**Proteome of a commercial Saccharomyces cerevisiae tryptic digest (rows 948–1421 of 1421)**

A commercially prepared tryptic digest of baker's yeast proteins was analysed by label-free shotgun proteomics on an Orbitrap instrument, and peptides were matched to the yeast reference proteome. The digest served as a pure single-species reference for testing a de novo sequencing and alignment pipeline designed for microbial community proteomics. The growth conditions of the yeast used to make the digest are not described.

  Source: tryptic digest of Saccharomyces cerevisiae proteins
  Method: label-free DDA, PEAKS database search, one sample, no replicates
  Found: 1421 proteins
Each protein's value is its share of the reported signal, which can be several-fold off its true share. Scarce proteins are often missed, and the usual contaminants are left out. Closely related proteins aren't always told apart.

gene_name	accession	protein_name	amount (ppm)
TY1A-LR3	P0CX75	Transposon Ty1-LR3 Gag polyprotein	19
TY1A-PL	P0CX73	Transposon Ty1-PL Gag polyprotein	19
TY1A-ER1	P0CX71	Transposon Ty1-ER1 Gag polyprotein	19
TY1A-LR2	P0CX72	Transposon Ty1-LR2 Gag polyprotein	19
TY1A-PR3	Q6Q5H1	Transposon Ty1-PR3 Gag polyprotein	19
TY1A-JR1	P0CX74	Transposon Ty1-JR1 Gag polyprotein	19
PHO8	P11491	Repressible alkaline phosphatase	19
CUE1	P38428	Coupling of ubiquitin conjugation to ER degradation protein 1	19
NFS1	P25374	Cysteine desulfurase, mitochondrial	19
AIM2	P39721	Protein AIM2	19
AIM41	Q12032	Altered inheritance of mitochondria protein 41, mitochondrial	19
ARO3	P14843	Phospho-2-dehydro-3-deoxyheptonate aldolase, phenylalanine-inhibited	19
SRP54	P20424	Signal recognition particle subunit SRP54	19
YTM1	Q12024	Ribosome biogenesis protein YTM1	19
YCK1	P23291	Casein kinase I homolog 1	19
GAL83	Q04739	SNF1 protein kinase subunit beta-3	19
SMI1	P32566	Cell wall assembly regulator SMI1	19
CUB1	Q08977	Cu(2+) suppressing and bleomycin sensitive protein 1	19
CKA1	P15790	Casein kinase II subunit alpha	18
GDA1	P32621	Guanosine-diphosphatase	18
KRE33	P53914	RNA cytidine acetyltransferase	18
AIM29	P36154	Altered inheritance rate of mitochondria protein 29	18
HEF3	P53978	Elongation factor 3B	18
ERG24	P32462	Delta(14)-sterol reductase ERG24	18
LSM5	P40089	LSM complex subunit LSM5	18
ERG3	P32353	Delta(7)-sterol 5(6)-desaturase ERG3	18
TDA1	Q03533	Serine/threonine-protein kinase TDA1	18
SKI8	Q02793	Antiviral protein SKI8	18
ARG4	P04076	Argininosuccinate lyase	18
FPR4	Q06205	FK506-binding protein 4	18
SNF1	P06782	Carbon catabolite-derepressing protein kinase	18
NOP10	Q6Q547	H/ACA ribonucleoprotein complex subunit NOP10	17
IDI1	P15496	Isopentenyl-diphosphate delta-isomerase	17
RPB5	P20434	DNA-directed RNA polymerases I, II, and III subunit RPABC1	17
RDL2	Q08742	Thiosulfate sulfurtransferase RDL2, mitochondrial	17
SEC7	P11075	ADP-ribosylation factor guanine nucleotide-exchange factor SEC7	17
TOM7	P53507	Mitochondrial import receptor subunit TOM7	17
SEY1	Q99287	Protein SEY1	17
ATP16	Q12165	ATP synthase subunit delta, mitochondrial	17
ENB1	Q08299	Siderophore iron transporter ENB1	17
HXT2	P23585	High-affinity glucose transporter HXT2	17
SNF7	P39929	Vacuolar-sorting protein SNF7	17
PEX11	Q12462	Peroxisomal membrane protein PMP27	17
NNT1	Q05874	Protein N-terminal and lysine N-methyltransferase EFM7	17
YIM1	P28625	Protein YIM1	17
CMK2	P22517	Calcium/calmodulin-dependent protein kinase II	17
EMC5	P40540	ER membrane protein complex subunit 5	17
BNA5	Q05979	Kynureninase	17
GPM2	Q12008	Phosphoglycerate mutase 2	17
SUR7	P54003	Protein SUR7	17
ECM14	P38836	Inactive metallocarboxypeptidase ECM14	17
YGL242C	P53066	Ankyrin repeat-containing protein YGL242C	17
YPT32	P51996	GTP-binding protein YPT32/YPT11	17
RPT4	P53549	26S proteasome subunit RPT4	16
TIM23	P32897	Mitochondrial import inner membrane translocase subunit TIM23	16
TUB3	P09734	Tubulin alpha-3 chain	16
APE4	P38821	Aspartyl aminopeptidase 4	16
PBP1	P53297	PAB1-binding protein 1	16
SFA1	P32771	S-(hydroxymethyl)glutathione dehydrogenase	16
VPS13	Q07878	Intermembrane lipid transfer protein VPS13	16
YKE2	P52553	Prefoldin subunit 6	16
NIP7	Q08962	60S ribosome subunit biogenesis protein NIP7	16
MDY2	Q12285	Ubiquitin-like protein MDY2	16
SLA2	P33338	Protein SLA2	16
ARE2	P53629	Sterol O-acyltransferase 2	16
HFD1	Q04458	Fatty aldehyde dehydrogenase HFD1	16
PUT2	P07275	Delta-1-pyrroline-5-carboxylate dehydrogenase, mitochondrial	15
SVL3	Q03088	Styryl dye vacuolar localization protein 3	15
HOC1	P47124	Putative glycosyltransferase HOC1	15
FKS1	P38631	1,3-beta-glucan synthase component FKS1	15
PSE1	P32337	Importin subunit beta-3	15
VRP1	P37370	Verprolin	15
GSH2	Q08220	Glutathione synthetase GSH2	15
GLY1	P37303	Low specificity L-threonine aldolase	15
TIF11	P38912	Eukaryotic translation initiation factor 1A	15
SFB2	P53953	SED5-binding protein 2	15
SSM4	P40318	ERAD-associated E3 ubiquitin-protein ligase DOA10	15
PPH22	P23595	Serine/threonine-protein phosphatase PP2A-2 catalytic subunit	15
IML2	P47031	Inclusion body clearance protein IML2	15
YMR178W	Q03219	Uncharacterized protein YMR178W	15
CIT2	P08679	Citrate synthase, peroxisomal	15
TRM1	P15565	tRNA (guanine(26)-N(2))-dimethyltransferase, mitochondrial	15
BRE5	P53741	UBP3-associated protein BRE5	15
NQM1	P53228	Transaldolase NQM1	15
AIM7	Q12156	Protein AIM7	15
CDC28	P00546	Cyclin-dependent kinase 1	15
RPS26B	P39939	Small ribosomal subunit protein eS26B	15
MAP2	P38174	Methionine aminopeptidase 2	14
HXT3	P32466	Low-affinity glucose transporter HXT3	14
ZRC1	P20107	Vacuolar zinc transporter ZRC1	14
ACH1	P32316	Acetyl-CoA hydrolase	14
OTU1	P43558	Ubiquitin thioesterase OTU1	14
CYC8	P14922	General transcriptional corepressor CYC8	14
SEG1	Q04279	Eisosome protein SEG1	14
DBP3	P20447	ATP-dependent RNA helicase DBP3	14
TMA108	P40462	Protein TMA108	14
PTC2	P39966	Protein phosphatase 2C homolog 2	14
SFH5	P47008	Phosphatidylinositol transfer protein SFH5	14
RTT102	P53330	Regulator of Ty1 transposition protein 102	14
PWP1	P21304	Periodic tryptophan protein 1	14
SPN1	Q06505	Transcription factor SPN1	14
CDC55	Q00362	Protein phosphatase PP2A regulatory subunit B	14
CCR4	P31384	CCR4-Not complex 3'-5'-exoribonuclease subunit Ccr4	14
AIM9	P40053	Altered inheritance of mitochondria protein 9, mitochondrial	14
TIF4632	P39936	Eukaryotic initiation factor 4F subunit p130	14
BCH1	Q05029	Protein BCH1	14
CWH43	P25618	Protein CWH43	14
ERP2	P39704	Protein ERP2	14
MDM38	Q08179	Mitochondrial distribution and morphology protein 38	14
BNA1	P47096	3-hydroxyanthranilate 3,4-dioxygenase	14
TOP2	P06786	DNA topoisomerase 2	13
MIS1	P09440	C-1-tetrahydrofolate synthase, mitochondrial	13
RHO5	P53879	GTP-binding protein RHO5	13
HXT16	P47185	Hexose transporter HXT16	13
HXT15	P54854	Hexose transporter HXT15	13
PRS4	P38063	Ribose-phosphate pyrophosphokinase 4	13
SHE10	P53075	Outer spore wall assembly protein SHE10	13
NAS6	P50086	Probable 26S proteasome regulatory subunit p28	13
ARX1	Q03862	Probable metalloprotease ARX1	13
ATP11	P32453	Protein ATP11, mitochondrial	13
PDC6	P26263	Pyruvate decarboxylase isozyme 3	13
SNF4	P12904	5'-AMP-activated protein kinase subunit gamma	13
SNX3	Q08826	Sorting nexin-3	13
YOL098C	Q12496	Uncharacterized protein YOL098C	13
MRN1	Q08925	RNA-binding protein MRN1	13
EFM5	P53200	Protein-lysine N-methyltransferase EFM5	13
DPL1	Q05567	Sphingosine-1-phosphate lyase	13
HBS1	P32769	Elongation factor 1 alpha-like protein	12
IMD4	P50094	Inosine-5'-monophosphate dehydrogenase 4	12
TMA46	Q12000	Translation machinery-associated protein 46	12
LSB1	P53281	LAS seventeen-binding protein 1	12
IGO1	P53897	mRNA stability protein IGO1	12
NMT1	P14743	Glycylpeptide N-tetradecanoyltransferase	12
NIT3	P49954	Omega-amidase NIT3	12
PAM16	P42949	Mitochondrial import inner membrane translocase subunit TIM16	12
WHI2	P12611	Growth regulation protein	12
ZTA1	P38230	Probable quinone oxidoreductase	12
NHP6B	P11633	Non-histone chromosomal protein 6B	12
RRB1	Q04225	Ribosome assembly protein RRB1	12
CDC21	P06785	Thymidylate synthase	12
NPL4	P33755	Nuclear protein localization protein 4	12
XKS1	P42826	Xylulose kinase	11
KEL1	P38853	Kelch repeat-containing protein 1	11
CST6	P40535	ATF/CREB activator 2	11
PIN3	Q06449	[PSI+] inducibility protein 3	11
QNS1	P38795	Glutamine-dependent NAD(+) synthetase	11
SCD6	P45978	Protein SCD6	11
HEM1	P09950	5-aminolevulinate synthase, mitochondrial	11
ATG27	P46989	Autophagy-related protein 27	11
EMP47	P43555	Protein EMP47	11
END3	P39013	Actin cytoskeleton-regulatory complex protein END3	11
CDC53	Q12018	Cell division control protein 53	11
SSA3	P09435	Heat shock protein SSA3	11
MRS6	P32864	Rab proteins geranylgeranyltransferase component A	11
OSH7	P38755	Oxysterol-binding protein homolog 7	11
RET2	P43621	Coatomer subunit delta	11
MNN10	P50108	Probable alpha-1,6-mannosyltransferase MNN10	11
YPT52	P36018	GTP-binding protein YPT52	11
ERG11	P10614	Lanosterol 14-alpha demethylase CYP51	11
YKL100C	P34248	Probable intramembrane protease YKL100C	11
PMR1	P13586	Calcium-transporting ATPase 1	11
PFK26	P40433	6-phosphofructo-2-kinase 1	11
BRX1	Q08235	Ribosome biogenesis protein BRX1	11
RPA49	Q01080	DNA-directed RNA polymerase I subunit RPA49	11
APD1	P38281	Actin patches distal protein 1	11
DCP2	P53550	m7GpppN-mRNA hydrolase	11
YIP5	P53108	Protein YIP5	11
YER134C	P40081	Putative magnesium-dependent phosphatase YER134C	11
SER33	P40510	D-3-phosphoglycerate dehydrogenase 2	11
UTP22	P53254	U3 small nucleolar RNA-associated protein 22	11
RQC2	Q12532	Ribosome quality control complex subunit 2	11
SDH1	Q00711	Succinate dehydrogenase [ubiquinone] flavoprotein subunit, mitochondrial	11
LSM2	P38203	LSM complex subunit LSM2	11
UBP2	Q01476	Ubiquitin carboxyl-terminal hydrolase 2	11
RPN13	O13563	26S proteasome regulatory subunit RPN13	10
CHD1	P32657	Chromo domain-containing protein 1	10
CDC1	P40986	Cell division control protein 1	10
FIS1	P40515	Mitochondrial fission 1 protein	10
GET4	Q12125	Golgi to ER traffic protein 4	10
SIT4	P20604	Serine/threonine-protein phosphatase PP1-1	10
GSC2	P40989	1,3-beta-glucan synthase component GSC2	10
COQ5	P49017	2-methoxy-6-polyprenyl-1,4-benzoquinol methylase, mitochondrial	9.9
SAM4	Q08985	Homocysteine S-methyltransferase 2	9.9
SXM1	Q04175	Importin beta SMX1	9.9
YGL082W	P53155	Uncharacterized protein YGL082W	9.8
CSE1	P33307	Importin alpha re-exporter	9.8
GSY1	P23337	Glycogen [starch] synthase isoform 1	9.7
CYM1	P32898	Presequence protease, mitochondrial	9.7
POM33	Q12164	Pore membrane protein of 33 kDa	9.7
DDP1	Q99321	Diphosphoinositol polyphosphate phosphohydrolase DDP1	9.6
EBP2	P36049	rRNA-processing protein EBP2	9.5
NET1	P47035	Nucleolar protein NET1	9.3
ESF1	Q06344	Pre-rRNA-processing protein ESF1	9.2
ISN1	Q99312	IMP-specific 5'-nucleotidase 1	9.2
HXT5	P38695	Probable glucose transporter HXT5	9.1
MPM1	P40364	Mitochondrial peculiar membrane protein 1	9.1
MSC7	P38694	Putative aldehyde dehydrogenase-like protein YHR039C	9
SOL2	P37262	6-phosphogluconolactonase-like protein 2	8.9
ERB1	Q04660	Ribosome biogenesis protein ERB1	8.9
CAB2	P40506	Phosphopantothenate--cysteine ligase CAB2	8.9
INP53	Q12271	Polyphosphatidylinositol phosphatase INP53	8.8
TED1	P40533	Protein TED1	8.8
RTS1	P38903	Serine/threonine-protein phosphatase 2A 56 kDa regulatory subunit delta isoform	8.7
TY1A-GR3	P0CX67	Transposon Ty1-GR3 Gag polyprotein	8.7
TY1A-MR2	P0CX69	Transposon Ty1-MR2 Gag polyprotein	8.7
TY1A-DR4	O74302	Transposon Ty1-DR4 Gag polyprotein	8.7
TY1A-DR5	P0CX65	Transposon Ty1-DR5 Gag polyprotein	8.7
TY1A-H	P0C2I4	Transposon Ty1-H Gag polyprotein	8.7
TY1A-LR1	P0CX68	Transposon Ty1-LR1 Gag polyprotein	8.7
TY1A-JR2	P47099	Transposon Ty1-JR2 Gag polyprotein	8.7
TY1A-PR1	P0CX58	Transposon Ty1-PR1 Gag polyprotein	8.7
TY1A-A	P0CX57	Transposon Ty1-A Gag polyprotein	8.7
TY1A-ML1	Q04706	Transposon Ty1-ML1 Gag polyprotein	8.7
TY1A-ER2	P0CX66	Transposon Ty1-ER2 Gag polyprotein	8.7
NOG1	Q02892	Nucleolar GTP-binding protein 1	8.6
ROT2	P38138	Glucosidase 2 subunit alpha	8.5
RSC6	P25632	Chromatin structure-remodeling complex protein RSC6	8.5
UTR4	P32626	Enolase-phosphatase E1	8.4
ISD11	Q6Q560	Protein ISD11	8.4
CNB1	P25296	Calcineurin subunit B	8.4
CET1	O13297	mRNA-capping enzyme subunit beta	8.3
UTP10	P42945	U3 small nucleolar RNA-associated protein 10	8.3
RAP1	P11938	DNA-binding protein RAP1	8.3
REG1	Q00816	Resistance to glucose repression protein 1	8.2
YRB2	P40517	Ran-specific GTPase-activating protein 2	8.2
TIM10	P87108	Mitochondrial import inner membrane translocase subunit TIM10	8.2
UFD1	P53044	Ubiquitin fusion degradation protein 1	8.2
IGD1	P43598	Inhibitor of glycogen debranching 1	8.2
SFH1	Q06168	Chromatin structure-remodeling complex subunit SFH1	8.1
SUR2	P38992	Sphingolipid C4-hydroxylase SUR2	8.1
FRA1	Q07825	Putative Xaa-Pro aminopeptidase FRA1	8.1
PCM1	P38628	Phosphoacetylglucosamine mutase	8.1
CEX1	Q12453	Cytoplasmic export protein 1	8.1
SOP4	P39543	Protein SOP4	8.1
RBD2	Q12270	Rhomboid-type serine protease 2	8
YDL144C	Q07589	Uncharacterized protein YDL144C	7.9
DRS1	P32892	ATP-dependent RNA helicase DRS1	7.9
PPN1	Q04119	Endopolyphosphatase	7.9
NUG1	P40010	Nuclear GTP-binding protein NUG1	7.9
RPL40A	P0CH08	Ubiquitin-ribosomal protein eL40A fusion protein	7.8
RPL40B	P0CH09	Ubiquitin-ribosomal protein eL40B fusion protein	7.8
STE20	Q03497	Serine/threonine-protein kinase STE20	7.8
YAR1	P46683	Ankyrin repeat-containing protein YAR1	7.8
CNA1	P23287	Serine/threonine-protein phosphatase 2B catalytic subunit A1	7.8
GUT2	P32191	Glycerol-3-phosphate dehydrogenase, mitochondrial	7.8
PHO81	P17442	Phosphate system positive regulatory protein PHO81	7.7
TY1B-PR3	P0C2J1	Transposon Ty1-PR3 Gag-Pol polyprotein	7.7
TY1B-GR1	Q12141	Transposon Ty1-GR1 Gag-Pol polyprotein	7.7
TY1B-DR6	P0C2I3	Transposon Ty1-DR6 Gag-Pol polyprotein	7.7
TY1B-ML1	Q04711	Transposon Ty1-ML1 Gag-Pol polyprotein	7.7
TY1B-DR4	Q07793	Transposon Ty1-DR4 Gag-Pol polyprotein	7.7
TY1B-DR1	Q03855	Transposon Ty1-DR1 Gag-Pol polyprotein	7.7
TY1B-ML2	Q03434	Transposon Ty1-ML2 Gag-Pol polyprotein	7.7
TY1B-DR5	P0C2I2	Transposon Ty1-DR5 Gag-Pol polyprotein	7.7
TY1B-PR1	P0C2I9	Transposon Ty1-PR1 Gag-Pol polyprotein	7.7
TY1B-JR2	P47100	Transposon Ty1-JR2 Gag-Pol polyprotein	7.7
TY1B-ER1	Q03612	Transposon Ty1-ER1 Gag-Pol polyprotein	7.7
TY1B-LR1	Q12088	Transposon Ty1-LR1 Gag-Pol polyprotein	7.7
TY1B-LR3	P0C2I6	Transposon Ty1-LR3 Gag-Pol polyprotein	7.7
TY1B-PL	Q12414	Transposon Ty1-PL Gag-Pol polyprotein	7.7
TY1B-ER2	Q03619	Transposon Ty1-ER2 Gag-Pol polyprotein	7.7
TY1B-MR2	Q04670	Transposon Ty1-MR2 Gag-Pol polyprotein	7.7
TY1B-GR3	Q12316	Transposon Ty1-GR3 Gag-Pol polyprotein	7.7
TY1B-GR2	Q12269	Transposon Ty1-GR2 Gag-Pol polyprotein	7.7
TY1B-JR1	P47098	Transposon Ty1-JR1 Gag-Pol polyprotein	7.7
TY1B-H	O13535	Transposon Ty1-H Gag-Pol polyprotein	7.7
CMP2	P14747	Serine/threonine-protein phosphatase 2B catalytic subunit A2	7.6
NMD3	P38861	60S ribosomal export protein NMD3	7.6
YHR097C	P38809	Uncharacterized protein YHR097C	7.6
MEX67	Q99257	mRNA export factor MEX67	7.5
YMR074C	Q04773	Uncharacterized protein YMR074C	7.5
YML079W	Q03629	Uncharacterized protein YML079W	7.4
YBR053C	P38235	Uncharacterized protein YBR053C	7.4
SCP1	Q08873	Transgelin	7.4
CBC2	Q08920	Nuclear cap-binding protein subunit 2	7.2
YJU3	P28321	Monoglyceride lipase	7.2
RSC8	P43609	Chromatin structure-remodeling complex protein RSC8	7.1
UTP4	Q06679	U3 small nucleolar RNA-associated protein 4	7
TPA1	P40032	Prolyl 3,4-dihydroxylase TPA1	7
PHO13	P19881	4-nitrophenylphosphatase	7
YPD1	Q07688	Phosphorelay intermediate protein YPD1	7
PUF3	Q07807	mRNA-binding protein PUF3	6.9
ABP140	Q08641	tRNA(Thr) (cytosine(32)-N(3))-methyltransferase	6.9
SEC72	P39742	Translocation protein SEC72	6.8
CYC3	P06182	Holocytochrome-c synthase	6.8
TFG2	P41896	Transcription initiation factor IIF subunit beta	6.8
LCB1	P25045	Serine palmitoyltransferase 1	6.8
PTH2	P34222	Peptidyl-tRNA hydrolase 2	6.7
EMC2	P47133	ER membrane protein complex subunit 2	6.7
MCX1	P38323	ATP-dependent clpX-like chaperone, mitochondrial	6.7
HMG2	P12684	3-hydroxy-3-methylglutaryl-coenzyme A reductase 2	6.7
HMG1	P12683	3-hydroxy-3-methylglutaryl-coenzyme A reductase 1	6.7
ERO1	Q03103	Endoplasmic oxidoreductin-1	6.6
YSC84	P32793	Protein YSC84	6.6
APN1	P22936	Apurinic-apyrimidinic endonuclease 1	6.6
AMD1	P15274	AMP deaminase	6.6
PPT1	P53043	Serine/threonine-protein phosphatase T	6.5
UME1	Q03010	Transcriptional regulatory protein UME1	6.5
SRP68	P38687	Signal recognition particle subunit SRP68	6.5
TCB2	P48231	Tricalbin-2	6.5
LSC2	P53312	Succinate--CoA ligase [ADP-forming] subunit beta, mitochondrial	6.5
PPX1	P38698	Polyphosphatase	6.5
PDX1	P16451	Pyruvate dehydrogenase complex protein X component, mitochondrial	6.5
URA8	P38627	CTP synthase 2	6.5
FET3	P38993	Iron transport multicopper oxidase FET3	6.4
DLD1	P32891	D-lactate dehydrogenase [cytochrome] 1, mitochondrial	6.4
ALG12	P53730	Dol-P-Man:Man(7)GlcNAc(2)-PP-Dol alpha-1,6-mannosyltransferase	6.4
MPP10	P47083	U3 small nucleolar RNA-associated protein MPP10	6.4
YGR017W	P53210	Uncharacterized protein YGR017W	6.3
MCY1	P53206	Putative mitochondrial cysteine synthase	6.3
HEM12	P32347	Uroporphyrinogen decarboxylase	6.3
POP2	P39008	Poly(A) ribonuclease POP2	6.3
RPC10	P40422	DNA-directed RNA polymerases I, II, and III subunit RPABC4	6.3
GOS1	P38736	Golgi SNAP receptor complex member 1	6.3
NAB6	Q03735	RNA-binding protein NAB6	6.2
MOT2	P34909	General negative regulator of transcription subunit 4	6.2
AKR1	P39010	Palmitoyltransferase AKR1	6.2
RNY1	Q02933	Ribonuclease T2-like	6.1
YBT1	P32386	ATP-dependent bile acid permease	6.1
RNR3	P21672	Ribonucleoside-diphosphate reductase large chain 2	6
RNR1	P21524	Ribonucleoside-diphosphate reductase large chain 1	6
YME2	P32843	Mitochondrial escape protein 2	6
ENT2	Q05785	Epsin-2	6
LCB2	P40970	Serine palmitoyltransferase 2	5.9
APL4	Q12028	AP-1 complex subunit gamma-1	5.9
RRP12	Q12754	Ribosomal RNA-processing protein 12	5.9
TPK1	P06244	cAMP-dependent protein kinase type 1	5.9
UGA2	P38067	Succinate-semialdehyde dehydrogenase [NADP(+)]	5.8
VID27	P40157	Vacuolar import and degradation protein 27	5.8
TRP4	P07285	Anthranilate phosphoribosyltransferase	5.8
SHS1	Q07657	Seventh homolog of septin 1	5.7
CBF1	P17106	Centromere-binding protein 1	5.7
GET2	P40056	Golgi to ER traffic protein 2	5.7
BLM10	P43583	Proteasome activator BLM10	5.7
SWH1	P35845	Oxysterol-binding protein homolog 1	5.7
RGI2	P40188	Respiratory growth induced protein 2	5.6
NBR9	Q08954	Endonuclease NBR9	5.6
STE23	Q06010	A-factor-processing enzyme	5.5
YER156C	P40093	MYG1 protein YER156C	5.5
SKI3	P17883	Superkiller protein 3	5.5
GDE1	Q02979	Glycerophosphocholine phosphodiesterase GDE1	5.5
MSN5	P52918	Protein MSN5	5.4
SLY1	P22213	Protein SLY1	5.2
EMW1	P42842	Essential for maintenance of the cell wall protein 1	5.2
VIP1	Q06685	Inositol hexakisphosphate and diphosphoinositol-pentakisphosphate kinase	5.2
SRP101	P32916	Signal recognition particle receptor subunit alpha homolog	5.2
LEU9	Q12166	2-isopropylmalate synthase 2, mitochondrial	5.2
TDA10	P42938	Probable ATP-dependent kinase TDA10	5.2
SPC2	Q04969	Signal peptidase complex subunit 2	5.1
ALD5	P40047	Aldehyde dehydrogenase 5, mitochondrial	5
DID2	P69771	Vacuolar protein-sorting-associated protein 46	5
NYV1	Q12255	Vacuolar v-SNARE NYV1	5
MAK21	Q12176	Ribosome biogenesis protein MAK21	5
RRP46	P53256	Exosome complex component RRP46	4.9
YNL108C	P53929	Uncharacterized protein YNL108C	4.9
GCD7	P32502	Translation initiation factor eIF2B subunit beta	4.9
RBG2	P53295	Ribosome-interacting GTPase 2	4.9
PPH21	P23594	Serine/threonine-protein phosphatase PP2A-1 catalytic subunit	4.9
PTK2	P47116	Serine/threonine-protein kinase PTK2/STK2	4.9
KRR1	P25586	KRR1 small subunit processome component	4.9
OSH2	Q12451	Oxysterol-binding protein homolog 2	4.9
LEM3	P42838	Phospholipid-transporting ATPase accessory subunit LEM3	4.9
NRD1	P53617	Protein NRD1	4.9
SDO1	Q07953	Ribosome maturation protein SDO1	4.8
SKI2	P35207	Antiviral helicase SKI2	4.8
CDC73	Q06697	Cell division control protein 73	4.7
TGL1	P34163	Sterol esterase TGL1	4.7
NOC2	P39744	Nucleolar complex protein 2	4.7
YPT6	Q99260	GTP-binding protein YPT6	4.7
MDG1	P53885	Signal transduction protein MDG1	4.6
MIG1	P27705	Regulatory protein MIG1	4.6
PMC1	P38929	Calcium-transporting ATPase 2	4.5
OSH6	Q02201	Oxysterol-binding protein homolog 6	4.5
GGA1	Q06336	ADP-ribosylation factor-binding protein GGA1	4.5
TPK2	P06245	cAMP-dependent protein kinase type 2	4.5
RFC2	P40348	Replication factor C subunit 2	4.5
MPC2	P38857	Mitochondrial pyruvate carrier 2	4.5
DIS3	Q08162	Exosome complex exonuclease DIS3	4.5
YGR250C	P53316	Uncharacterized RNA-binding protein YGR250C	4.4
UBR1	P19812	E3 ubiquitin-protein ligase UBR1	4.4
APL2	P36000	AP-1 complex subunit beta-1	4.4
HRR25	P29295	Casein kinase I homolog HRR25	4.3
CPR7	P47103	Peptidyl-prolyl cis-trans isomerase CYP7	4.3
SNQ2	P32568	Protein SNQ2	4.3
TSR1	Q07381	Ribosome biogenesis protein TSR1	4.3
YJL133C-A	Q3E7A3	Uncharacterized protein YJL133C-A	4.3
POL5	P39985	rDNA transcriptional regulator POL5	4.2
YGL039W	P53183	Putative uncharacterized oxidoreductase YGL039W	4.2
NUP57	P48837	Nucleoporin NUP57	4.2
NVJ2	Q06833	Nucleus-vacuole junction protein 2	4.2
CCP1	P00431	Cytochrome c peroxidase, mitochondrial	4.2
PAM18	Q07914	Mitochondrial import inner membrane translocase subunit TIM14	4.2
PSP2	P50109	Protein PSP2	4.1
YGR210C	P42942	Uncharacterized GTP-binding protein YGR210C	4.1
LSG1	P53145	Large subunit GTPase 1	4.1
YKL091C	P33324	CRAL-TRIO domain-containing protein YKL091C	4.1
RBG1	P39729	Ribosome-interacting GTPase 1	4.1
FSH3	Q99369	Family of serine hydrolases 3	4
CTR9	P89105	RNA polymerase-associated protein CTR9	3.9
GCD1	P09032	Translation initiation factor eIF2B subunit gamma	3.9
LHS1	P36016	Heat shock protein 70 homolog LHS1	3.9
GND2	P53319	6-phosphogluconate dehydrogenase, decarboxylating 2	3.8
RTK1	Q12100	Probable serine/threonine-protein kinase RTK1	3.8
FOL2	P51601	GTP cyclohydrolase 1	3.7
TCD2	P36101	tRNA threonylcarbamoyladenosine dehydratase 2	3.7
ADD66	P36040	Proteasome assembly chaperone 2	3.7
SIN3	P22579	Transcriptional regulatory protein SIN3	3.7
RPL14B	P38754	Large ribosomal subunit protein eL14B	3.7
NUP116	Q02630	Nucleoporin NUP116/NSP116	3.7
VPS29	P38759	Vacuolar protein sorting-associated protein 29	3.6
RFC5	P38251	Replication factor C subunit 5	3.6
SPT15	P13393	TATA-box-binding protein	3.6
FAR8	Q05040	Factor arrest protein 8	3.6
TSA2	Q04120	Peroxiredoxin TSA2	3.6
RDI1	Q12434	Rho GDP-dissociation inhibitor	3.6
NAS2	P40555	Probable 26S proteasome regulatory subunit p27	3.6
RPL22B	P56628	Large ribosomal subunit protein eL22B	3.5
UBC8	P28263	Ubiquitin-conjugating enzyme E2-24 kDa	3.5
AST2	P39945	Protein AST2	3.5
NOP12	Q08208	Nucleolar protein 12	3.4
GLC8	P41818	Protein GLC8	3.4
PPA2	P28239	Inorganic pyrophosphatase, mitochondrial	3.3
MCD4	P36051	GPI ethanolamine phosphate transferase 1	3.3
PER33	Q12144	Pore and endoplasmic reticulum protein of 33 kDa	3.2
FES1	P38260	Hsp70 nucleotide exchange factor FES1	3.2
ELP2	P42935	Elongator complex protein 2	3.2
OCA1	P50946	Putative tyrosine-protein phosphatase OCA1	3.1
SLM4	P38247	Protein SLM4	3.1
YJL055W	P47044	LOG family protein YJL055W	3.1
ISW1	P38144	ISWI chromatin-remodeling complex ATPase ISW1	3.1
TRM82	Q03774	tRNA (guanine-N(7)-)-methyltransferase non-catalytic subunit TRM82	3
SPT8	P38915	SAGA complex subunit SPT8	3
DBP1	P24784	ATP-dependent RNA helicase DBP1	2.9
PFF1	P38244	Vacuolar membrane protease	2.9
MRPL15	P36523	Large ribosomal subunit protein mL57	2.9
TFG1	P41895	Transcription initiation factor IIF subunit alpha	2.9
RFC3	P38629	Replication factor C subunit 3	2.9
NAB3	P38996	Nuclear polyadenylated RNA-binding protein 3	2.8
ADH5	P38113	Alcohol dehydrogenase 5	2.8
KIN1	P13185	Serine/threonine protein kinase KIN1	2.8
OCH1	P31755	Initiation-specific alpha-1,6-mannosyltransferase	2.8
YNL115C	P53925	Uncharacterized vacuolar membrane protein YNL115C	2.7
RSC58	Q07979	Chromatin structure-remodeling complex protein RSC58	2.7
SLM1	P40485	Phosphatidylinositol 4,5-bisphosphate-binding protein SLM1	2.7
MDR1	P53258	GTPase-activating protein GYP2	2.7
DOT5	P40553	Peroxiredoxin DOT5	2.7
RBK1	P25332	Ribokinase	2.7
MGM101	P32787	Mitochondrial genome maintenance protein MGM101	2.6
PBS2	P08018	MAP kinase kinase PBS2	2.6
OXP1	P28273	5-oxoprolinase	2.6
HRK1	Q08732	Serine/threonine-protein kinase HRK1	2.5
PST1	Q12355	Cell wall mannoprotein PST1	2.5
MIC60	P36112	MICOS complex subunit MIC60	2.5
TOM1	Q03280	E3 ubiquitin-protein ligase TOM1	2.5
EMG1	Q06287	Ribosomal RNA small subunit methyltransferase NEP1	2.5
MAS1	P10507	Mitochondrial-processing peptidase subunit beta	2.4
ALD2	P47771	Aldehyde dehydrogenase [NAD(P)+] 1	2.2
OPI10	Q08202	Protein OPI10	2.2
TSR4	P25040	20S rRNA accumulation protein 4	2.1
MCM4	P30665	DNA replication licensing factor MCM4	2.1
NUP170	P38181	Nucleoporin NUP170	2.1
HST2	P53686	NAD-dependent protein deacetylase HST2	2.1
APL1	P27351	AP-2 complex subunit beta	2
RFC1	P38630	Replication factor C subunit 1	2
TKL2	P33315	Transketolase 2	1.9
DLD2	P46681	D-2-hydroxyglutarate--pyruvate transhydrogenase DLD2	1.9
TFB6	Q08816	General transcription and DNA repair factor IIH subunit TFB6	1.8
UTP8	P53276	U3 small nucleolar RNA-associated protein 8	1.8
CAT2	P32796	Carnitine O-acetyltransferase, mitochondrial	1.7
UFD4	P33202	Ubiquitin fusion degradation protein 4	1.5
ANB1	P19211	Eukaryotic translation initiation factor 5A-2	1.3
MCM3	P24279	DNA replication licensing factor MCM3	0.96
PEX25	Q02969	Peroxisomal membrane protein PEX25	0.95
UBX3	Q12229	UBX domain-containing protein 3	0.78